PE O-42:8

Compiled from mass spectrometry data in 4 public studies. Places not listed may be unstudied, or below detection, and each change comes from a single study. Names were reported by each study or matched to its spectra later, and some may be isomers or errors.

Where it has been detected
liver (Mus musculus) | 2 studies
epididymal adipose tissue (Mus musculus) | 1 study
cerebral cortex (Mus musculus) | 1 study
skeletal muscle (Mus musculus) | 1 study
heart (Mus musculus) | 1 study